Lrrc16a (Protein Lrrc16a) in Rattus norvegicus

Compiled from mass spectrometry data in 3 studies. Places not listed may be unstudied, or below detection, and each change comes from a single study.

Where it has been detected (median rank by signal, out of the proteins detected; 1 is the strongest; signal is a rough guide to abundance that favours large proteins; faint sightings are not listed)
• oligodendrocyte precursor cells: no. 1800 of 3400 (1 study)
• cardiomyocytes: no. 2600 of 5500 (1 study)

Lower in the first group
• membrane-enriched fraction of rat L6 myoblast cell line differentiated into myotubes | 1 day of differentiation vs undifferentiated myoblasts | 1.3-fold (n=3)
• membrane-enriched fraction of rat L6 myoblast cell line differentiated into myotubes | 3 days of differentiation vs undifferentiated myoblasts | 1.9-fold (n=3)
• membrane-enriched fraction of rat L6 myoblast cell line differentiated into myotubes | 7-day myotubes vs undifferentiated myoblasts | 2.1-fold (n=3)